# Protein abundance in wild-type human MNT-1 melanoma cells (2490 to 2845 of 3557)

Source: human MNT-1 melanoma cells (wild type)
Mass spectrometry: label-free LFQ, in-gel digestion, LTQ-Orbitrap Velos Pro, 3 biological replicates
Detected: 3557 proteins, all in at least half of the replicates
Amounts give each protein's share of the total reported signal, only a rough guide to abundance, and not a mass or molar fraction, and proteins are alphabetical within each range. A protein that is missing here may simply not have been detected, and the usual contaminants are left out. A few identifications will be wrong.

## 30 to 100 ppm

| gene | description |
| --- | --- |
| ABCB10 | ATP-binding cassette sub-family B member 10, mitochondrial |
| ABHD2 | Monoacylglycerol lipase ABHD2 |
| ACBD5 | Acyl-CoA-binding domain-containing protein 5 |
| ADGRG6 | Adhesion G-protein coupled receptor G6 |
| ADISSP | Adipose-secreted signaling protein |
| AGAP3 | Arf-GAP with GTPase, ANK repeat and PH domain-containing protein 3 |
| AIMP1 | Aminoacyl tRNA synthase complex-interacting multifunctional protein 1 |
| ALAD | Delta-aminolevulinic acid dehydratase |
| ANAPC4 | Anaphase-promoting complex subunit 4 |
| ANKRD27 | Ankyrin repeat domain-containing protein 27 |
| ANO10 | Anoctamin-10 |
| AP1G2 | AP-1 complex subunit gamma-like 2 |
| APOO | MICOS complex subunit MIC26 |
| ARF6 | ADP-ribosylation factor 6 |
| ARHGAP12 | Rho GTPase-activating protein 12 |
| ARHGAP8 | Rho GTPase-activating protein 8 |
| ARHGEF18 | Rho guanine nucleotide exchange factor 18 |
| ARHGEF7 | Rho guanine nucleotide exchange factor 7 |
| ARMC10 | Armadillo repeat-containing protein 10 |
| ARMC9 | LisH domain-containing protein ARMC9 |
| ASCC2 | Activating signal cointegrator 1 complex subunit 2 |
| ATP6V1D | V-type proton ATPase subunit D |
| ATP6V1F | V-type proton ATPase subunit F |
| B2M | Beta-2-microglobulin |
| B3GAT3 | Galactosylgalactosylxylosylprotein 3-beta-glucuronosyltransferase 3 |
| BAG2 | BAG family molecular chaperone regulator 2 |
| BAG5 | BAG family molecular chaperone regulator 5 |
| BAIAP2L1 | BAR/IMD domain-containing adapter protein 2-like 1 |
| BAZ1B | Tyrosine-protein kinase BAZ1B |
| BCAS2 | Pre-mRNA-splicing factor SPF27 |
| BCLAF1 | Bcl-2-associated transcription factor 1 |
| BDH1 | D-beta-hydroxybutyrate dehydrogenase, mitochondrial |
| BDH2 | Dehydrogenase/reductase SDR family member 6 |
| BTF3L4 | Transcription factor BTF3 homolog 4 |
| C2CD5 | C2 domain-containing protein 5 |
| CALD1 | Caldesmon |
| CASP3 | Caspase-3 |
| CBFB | Core-binding factor subunit beta |
| CCDC43 | Coiled-coil domain-containing protein 43 |
| CCDC88A | Girdin |
| CCDC93 | Coiled-coil domain-containing protein 93 |
| CCNK | Cyclin-K |
| CD276 | CD276 antigen |
| CDC20 | Cell division cycle protein 20 homolog |
| CDC42BPB | Serine/threonine-protein kinase MRCK beta |
| CDC45 | Cell division control protein 45 homolog |
| CDK12 | Cyclin-dependent kinase 12 |
| CDKAL1 | Threonylcarbamoyladenosine tRNA methylthiotransferase |
| CEP41 | Centrosomal protein of 41 kDa |
| CERT1 | Ceramide transfer protein |
| CFAP20 | Cilia- and flagella-associated protein 20 |
| CHD8 | Chromodomain-helicase-DNA-binding protein 8 |
| CHLSN | Protein cholesin |
| CHMP7 | Charged multivesicular body protein 7 |
| CHTF18 | Chromosome transmission fidelity protein 18 homolog |
| CIAO1 | Probable cytosolic iron-sulfur protein assembly protein CIAO1 |
| CIP2A | Protein CIP2A |
| CISD2 | CDGSH iron-sulfur domain-containing protein 2 |
| CLN6 | Ceroid-lipofuscinosis neuronal protein 6 |
| CLPP | ATP-dependent Clp protease proteolytic subunit, mitochondrial |
| CNOT10 | CCR4-NOT transcription complex subunit 10 |
| CNOT11 | CCR4-NOT transcription complex subunit 11 |
| COG1 | Conserved oligomeric Golgi complex subunit 1 |
| COG2 | Conserved oligomeric Golgi complex subunit 2 |
| COG6 | Conserved oligomeric Golgi complex subunit 6 |
| COG8 | Conserved oligomeric Golgi complex subunit 8 |
| COMMD4 | COMM domain-containing protein 4 |
| COMMD9 | COMM domain-containing protein 9 |
| COPS8 | COP9 signalosome complex subunit 8 |
| COX20 | Cytochrome c oxidase assembly protein COX20, mitochondrial |
| COX5B | Cytochrome c oxidase subunit 5B, mitochondrial |
| COX7A2L | Cytochrome c oxidase subunit 7A2-like, mitochondrial |
| CPQ | Carboxypeptidase Q |
| CRAT | Carnitine O-acetyltransferase |
| CRLF3 | Cytokine receptor-like factor 3 |
| CRYZ | Quinone oxidoreductase |
| CRYZL1 | Quinone oxidoreductase-like protein 1 |
| CTSC | Dipeptidyl peptidase 1 |
| CWF19L1 | CWF19-like protein 1 |
| CYB5A | Cytochrome b5 |
| CYB5R1 | NADH-cytochrome b5 reductase 1 |
| CYRIB | CYFIP-related Rac1 interactor B |
| DAB2 | Disabled homolog 2 |
| DBR1 | Lariat debranching enzyme |
| DCP1B | mRNA-decapping enzyme 1B |
| DCPS | m7GpppX diphosphatase |
| DCTN3 | Dynactin subunit 3 |
| DCTN4 | Dynactin subunit 4 |
| DCUN1D1 | DCN1-like protein 1 |
| DDX49 | Probable ATP-dependent RNA helicase DDX49 |
| DHRS7 | Dehydrogenase/reductase SDR family member 7 |
| DHX57 | Putative ATP-dependent RNA helicase DHX57 |
| DIABLO | Diablo IAP-binding mitochondrial protein |
| DICER1 | Endoribonuclease Dicer |
| DLGAP5 | Disks large-associated protein 5 |
| DNAJC19 | Mitochondrial import inner membrane translocase subunit TIM14 |
| DNPH1 | 5-hydroxymethyl-dUMP N-hydrolase |
| DOCK9 | Dedicator of cytokinesis protein 9 |
| DPY19L1 | Dpy-19 like C-mannosyltransferase 1 |
| DRG2 | Developmentally-regulated GTP-binding protein 2 |
| DYNLT1 | Dynein light chain Tctex-type 1 |
| ECHDC1 | Ethylmalonyl-CoA decarboxylase |
| ECI1 | Enoyl-CoA delta isomerase 1, mitochondrial |
| ELAVL1 | ELAV-like protein 1 |
| ELOC | Elongin-C |
| EMC2 | ER membrane protein complex subunit 2 |
| EMC3 | ER membrane protein complex subunit 3 |
| ENOPH1 | Enolase-phosphatase E1 |
| ENTPD1 | Ectonucleoside triphosphate diphosphohydrolase 1 |
| ERICH1 | Glutamate-rich protein 1 |
| ESF1 | ESF1 homolog |
| ESPL1 | Separin |
| EXOC7 | Exocyst complex component 7 |
| FAHD2A/FAHD2B | Oxaloacetate tautomerase FAHD2A, mitochondrial |
| FASTKD5 | FAST kinase domain-containing protein 5, mitochondrial |
| FBXO7 | F-box only protein 7 |
| FLAD1 | FAD synthase |
| FLOT2 | Flotillin-2 |
| FRK | Tyrosine-protein kinase FRK |
| GALK1 | Galactokinase |
| GALNT2 | Polypeptide N-acetylgalactosaminyltransferase 2 |
| GAN | Gigaxonin |
| GATD1 | Glutamine amidotransferase-like class 1 domain-containing protein 1 |
| GCAT | 2-amino-3-ketobutyrate coenzyme A ligase, mitochondrial |
| GCLM | Glutamate--cysteine ligase regulatory subunit |
| GET4 | Golgi to ER traffic protein 4 homolog |
| GGA2 | ADP-ribosylation factor-binding protein GGA2 |
| GINS2 | DNA replication complex GINS protein PSF2 |
| GINS4 | DNA replication complex GINS protein SLD5 |
| GM2A | Ganglioside GM2 activator |
| GNB1 | Guanine nucleotide-binding protein G(I)/G(S)/G(T) subunit beta-1 |
| GOLM2 | Protein GOLM2 |
| GPAM | Glycerol-3-phosphate acyltransferase 1, mitochondrial |
| GPKOW | G-patch domain and KOW motifs-containing protein |
| GREB1 | Protein GREB1 |
| GRM1 | Metabotropic glutamate receptor 1 |
| GSTT2B/GSTT2 | Glutathione S-transferase theta-2B |
| HEATR5B | HEAT repeat-containing protein 5B |
| HELZ | Probable helicase with zinc finger domain |
| HIP1 | Huntingtin-interacting protein 1 |
| HMOX2 | Heme oxygenase 2 |
| HNRNPDL | Heterogeneous nuclear ribonucleoprotein D-like |
| HNRNPH2 | Heterogeneous nuclear ribonucleoprotein H2 |
| HNRNPH3 | Heterogeneous nuclear ribonucleoprotein H3 |
| HSDL1 | Inactive hydroxysteroid dehydrogenase-like protein 1 |
| HTRA2 | Serine protease HTRA2, mitochondrial |
| IFIT5 | Interferon-induced protein with tetratricopeptide repeats 5 |
| INPP4B | Inositol polyphosphate 4-phosphatase type II |
| INTS4 | Integrator complex subunit 4 |
| IRF2BP2 | Interferon regulatory factor 2-binding protein 2 |
| IRF2BPL | Probable E3 ubiquitin-protein ligase IRF2BPL |
| ITGA2 | Integrin alpha-2 |
| ITGA6 | Integrin alpha-6 |
| ITSN2 | Intersectin-2 |
| KIF1B | Kinesin-like protein KIF1B |
| KIF2C | Kinesin-like protein KIF2C |
| KIF3A | Kinesin-like protein KIF3A |
| KIFC1 | Kinesin-like protein KIFC1 |
| KNOP1 | Lysine-rich nucleolar protein 1 |
| KTI12 | Protein KTI12 homolog |
| LIG4 | DNA ligase 4 |
| LLGL1 | Lethal(2) giant larvae protein homolog 1 |
| LPIN1 | Phosphatidate phosphatase LPIN1 |
| LPIN3 | Phosphatidate phosphatase LPIN3 |
| LRSAM1 | E3 ubiquitin-protein ligase LRSAM1 |
| LSM8 | U6 snRNA-associated Sm-like protein LSm8 |
| LSS | Lanosterol synthase |
| LYST | Lysosomal-trafficking regulator |
| MAGED1 | Melanoma-associated antigen D1 |
| MAIP1 | m-AAA protease-interacting protein 1, mitochondrial |
| MAK16 | Protein MAK16 homolog |
| MALT1 | Mucosa-associated lymphoid tissue lymphoma translocation protein 1 |
| MAPK14 | Mitogen-activated protein kinase 14 |
| MAPKAPK3 | MAP kinase-activated protein kinase 3 |
| MARCHF5 | E3 ubiquitin-protein ligase MARCHF5 |
| MASTL | Serine/threonine-protein kinase greatwall |
| MCTS1 | Malignant T-cell-amplified sequence 1 |
| MDC1 | Mediator of DNA damage checkpoint protein 1 |
| MED12 | Mediator of RNA polymerase II transcription subunit 12 |
| MED24 | Mediator of RNA polymerase II transcription subunit 24 |
| METTL3 | N(6)-adenosine-methyltransferase catalytic subunit METTL3 |
| MGMT | Methylated-DNA--protein-cysteine methyltransferase |
| MIA2 | Melanoma inhibitory activity protein 2 |
| MINPP1 | Multiple inositol polyphosphate phosphatase 1 |
| MKI67 | Proliferation marker protein Ki-67 |
| MKKS | Alternative protein MKKS |
| MMGT1 | ER membrane protein complex subunit 5 |
| MRPL23 | Large ribosomal subunit protein uL23m |
| MRPL41 | Large ribosomal subunit protein mL41 |
| MRPL49 | Large ribosomal subunit protein mL49 |
| MRPS10 | Small ribosomal subunit protein uS10m |
| MRPS17 | Small ribosomal subunit protein uS17m |
| MRPS34 | Small ribosomal subunit protein mS34 |
| MRPS7 | Small ribosomal subunit protein uS7m |
| MTHFD2 | Bifunctional methylenetetrahydrofolate dehydrogenase/cyclohydrolase, mitochondrial |
| N4BP1 | NEDD4-binding protein 1 |
| NAA10 | N-alpha-acetyltransferase 10 |
| NAGLU | Alpha-N-acetylglucosaminidase |
| NBAS | NBAS subunit of NRZ tethering complex |
| NBN | Nibrin |
| NCBP2 | Nuclear cap-binding protein subunit 2 |
| NDUFA11 | NADH dehydrogenase [ubiquinone] 1 alpha subcomplex subunit 11 |
| NDUFAF3 | NADH dehydrogenase [ubiquinone] 1 alpha subcomplex assembly factor 3 |
| NDUFAF4 | NADH dehydrogenase [ubiquinone] 1 alpha subcomplex assembly factor 4 |
| NDUFB4 | NADH dehydrogenase [ubiquinone] 1 beta subcomplex subunit 4 |
| NDUFB5 | NADH dehydrogenase [ubiquinone] 1 beta subcomplex subunit 5, mitochondrial |
| NDUFS5 | NADH dehydrogenase [ubiquinone] iron-sulfur protein 5 |
| NIT2 | Omega-amidase NIT2 |
| NOC4L | Nucleolar complex protein 4 homolog |
| NOP53 | Ribosome biogenesis protein NOP53 |
| NOP9 | Nucleolar protein 9 |
| NUDT1 | Oxidized purine nucleoside triphosphate hydrolase |
| NUDT16 | U8 snoRNA-decapping enzyme |
| NUSAP1 | Nucleolar and spindle-associated protein 1 |
| OCA2 | P protein |
| OCIAD1 | OCIA domain-containing protein 1 |
| ORC4 | Origin recognition complex subunit 4 |
| ORC5 | Origin recognition complex subunit 5 |
| PALM2AKAP2 | PALM2-AKAP2 fusion protein |
| PARN | Poly(A)-specific ribonuclease PARN |
| PCBD1 | Pterin-4-alpha-carbinolamine dehydratase |
| PDAP1 | 28 kDa heat- and acid-stable phosphoprotein |
| PDCD4 | Programmed cell death protein 4 |
| PDCD5 | Programmed cell death protein 5 |
| PDZD8 | PDZ domain-containing protein 8 |
| PEX14 | Peroxisomal membrane protein PEX14 |
| PEX5 | Peroxisomal targeting signal 1 receptor |
| PFDN6 | Prefoldin subunit 6 |
| PIGT | GPI-anchor transamidase component PIGT |
| PIK3CB | Phosphatidylinositol 4,5-bisphosphate 3-kinase catalytic subunit beta isoform |
| PIK3R1 | Phosphatidylinositol 3-kinase regulatory subunit alpha |
| PLCG2 | 1-phosphatidylinositol 4,5-bisphosphate phosphodiesterase gamma-2 |
| PLEKHO2 | Pleckstrin homology domain-containing family O member 2 |
| PMM2 | Phosphomannomutase 2 |
| PNKD | Probable thioesterase PNKD |
| POLA2 | DNA polymerase alpha subunit B |
| POLE3 | DNA polymerase epsilon subunit 3 |
| POLR2C | DNA-directed RNA polymerase II subunit RPB3 |
| POLR2E | DNA-directed RNA polymerases I, II, and III subunit RPABC1 |
| POLR3C | DNA-directed RNA polymerase III subunit RPC3 |
| PPP1CB | Serine/threonine-protein phosphatase PP1-beta catalytic subunit |
| PPP2R1B | Serine/threonine-protein phosphatase 2A 65 kDa regulatory subunit A beta isoform |
| PPP4C | Serine/threonine-protein phosphatase 4 catalytic subunit |
| PPP6C | Serine/threonine-protein phosphatase 6 catalytic subunit |
| PPP6R2 | Serine/threonine-protein phosphatase 6 regulatory subunit 2 |
| PRAME | Melanoma antigen preferentially expressed in tumors |
| PRKCI | Protein kinase C iota type |
| PRKRA | Interferon-inducible double-stranded RNA-dependent protein kinase activator A |
| PRMT7 | Protein arginine N-methyltransferase 7 |
| PRP4K | Serine/threonine-protein kinase PRP4 homolog |
| PRPS2 | Ribose-phosphate pyrophosphokinase 2 |
| PRUNE1 | Exopolyphosphatase PRUNE1 |
| PTDSS1 | Phosphatidylserine synthase 1 |
| PUM3 | Pumilio homolog 3 |
| QPCTL | Glutaminyl-peptide cyclotransferase-like protein |
| RAB1B/RAB1C | Ras-related protein Rab-1B |
| RAB5A | Ras-related protein Rab-5A |
| RAB8A | Ras-related protein Rab-8A |
| RAB9A | Ras-related protein Rab-9A |
| RABGEF1 | Rab5 GDP/GTP exchange factor |
| RAD23A | UV excision repair protein RAD23 homolog A |
| RAF1 | RAF proto-oncogene serine/threonine-protein kinase |
| RALY | RNA-binding protein Raly |
| RAPGEF6 | Rap guanine nucleotide exchange factor 6 |
| RCOR1 | REST corepressor 1 |
| RILPL1 | RILP-like protein 1 |
| RIMOC1 | RAB7A-interacting MON1-CCZ1 complex subunit 1 |
| RIOX2 | Ribosomal oxygenase 2 |
| RIPK1 | Receptor-interacting serine/threonine-protein kinase 1 |
| RNF214 | RING finger protein 214 |
| RPRD1B | Regulation of nuclear pre-mRNA domain-containing protein 1B |
| RPS6KA5 | Ribosomal protein S6 kinase alpha-5 |
| RPTOR | Regulatory-associated protein of mTOR |
| RSBN1L | Lysine-specific demethylase RSBN1L |
| RTN1 | Reticulon-1 |
| SAAL1 | Protein SAAL1 |
| SCAMP1 | Secretory carrier-associated membrane protein 1 |
| SCAP | Sterol regulatory element-binding protein cleavage-activating protein |
| SCPEP1 | Retinoid-inducible serine carboxypeptidase |
| SCRIB | Protein scribble homolog |
| SDF2L1 | Stromal cell-derived factor 2-like protein 1 |
| SEC13 | Protein SEC13 homolog |
| SEL1L | Protein sel-1 homolog 1 |
| SF3B4 | Splicing factor 3B subunit 4 |
| SFXN3 | Sideroflexin-3 |
| SH3BP1/BARGIN | SH3 domain-binding protein 1 |
| SH3BP4 | SH3 domain-binding protein 4 |
| SIGMAR1 | Sigma non-opioid intracellular receptor 1 |
| SLC16A6 | Monocarboxylate transporter 7 |
| SLC19A2 | Thiamine transporter 1 |
| SLC38A10 | Solute carrier family 38 member 10 |
| SMAD4 | Mothers against decapentaplegic homolog 4 |
| SMARCA5 | SWI/SNF-related matrix-associated actin-dependent regulator of chromatin subfamily A member 5 |
| SMG8 | Nonsense-mediated mRNA decay factor SMG8 |
| SNTB2 | Beta-2-syntrophin |
| SNX18 | Sorting nexin-18 |
| SOAT1 | Sterol O-acyltransferase 1 |
| SPATA20 | Spermatogenesis-associated protein 20 |
| SRBD1 | S1 RNA-binding domain-containing protein 1 |
| SREK1 | Splicing regulatory glutamine/lysine-rich protein 1 |
| SRM | Spermidine synthase |
| STK38L | Serine/threonine-protein kinase 38-like |
| STK39 | STE20/SPS1-related proline-alanine-rich protein kinase |
| STOM | Stomatin |
| STRN4 | Striatin-4 |
| STXBP3 | Syntaxin-binding protein 3 |
| SUGP1 | SURP and G-patch domain-containing protein 1 |
| SUPT16H | FACT complex subunit SPT16 |
| SYNGR2 | Synaptogyrin-2 |
| SYNJ2BP | Synaptojanin-2-binding protein |
| TAB1 | TGF-beta-activated kinase 1 and MAP3K7-binding protein 1 |
| TBCB | Tubulin-folding cofactor B |
| TDP2 | Tyrosyl-DNA phosphodiesterase 2 |
| TERF2 | Telomeric repeat-binding factor 2 |
| THADA | tRNA (32-2'-O)-methyltransferase regulator THADA |
| TIMMDC1 | Complex I assembly factor TIMMDC1, mitochondrial |
| TIPRL | TIP41-like protein |
| TMEM230 | Transmembrane protein 230 |
| TMEM256 | Transmembrane protein 256 |
| TMEM38B | Trimeric intracellular cation channel type B |
| TMEM70 | Transmembrane protein 70, mitochondrial |
| TMEM87A | Transmembrane protein 87A |
| TMUB2 | Transmembrane and ubiquitin-like domain-containing protein 2 |
| TMX2 | Thioredoxin-related transmembrane protein 2 |
| TONSL | Tonsoku-like protein |
| TPD52L2 | Tumor protein D54 |
| TRA2B | Transformer-2 protein homolog beta |
| TRIM3 | Tripartite motif-containing protein 3 |
| TRMT2A | tRNA (uracil-5-)-methyltransferase homolog A |
| TRMU | Mitochondrial tRNA-specific 2-thiouridylase 1 |
| TSN | Translin |
| TTC38 | Tetratricopeptide repeat protein 38 |
| TTI2 | TELO2-interacting protein 2 |
| TUBGCP4 | Gamma-tubulin complex component 4 |
| TXNRD2 | Thioredoxin reductase 2, mitochondrial |
| UBE2C | Ubiquitin-conjugating enzyme E2 C |
| UBE2T | Ubiquitin-conjugating enzyme E2 T |
| UBE4A | Ubiquitin conjugation factor E4 A |
| UBR1 | E3 ubiquitin-protein ligase UBR1 |
| UBXN6 | UBX domain-containing protein 6 |
| UCHL3 | Ubiquitin carboxyl-terminal hydrolase isozyme L3 |
| UCHL5 | Ubiquitin carboxyl-terminal hydrolase isozyme L5 |
| UCKL1 | Uridine-cytidine kinase-like 1 |
| UFM1 | Ubiquitin-fold modifier 1 |
| UPF3B | Regulator of nonsense transcripts 3B |
| UTP14A | U3 small nucleolar RNA-associated protein 14 homolog A |
| UTP18 | U3 small nucleolar RNA-associated protein 18 homolog |
| VAMP7 | Vesicle-associated membrane protein 7 |
| VAV2 | Guanine nucleotide exchange factor VAV2 |
| VPS33A | Vacuolar protein sorting-associated protein 33A |
| WASF2 | Actin-binding protein WASF2 |
| WASHC2A | WASH complex subunit 2A |
| WRN | Bifunctional 3'-5' exonuclease/ATP-dependent helicase WRN |
| ZNF622 | Cytoplasmic 60S subunit biogenesis factor ZNF622 |
| ZNF800 | Zinc finger protein 800 |
| ZWILCH | Protein zwilch homolog |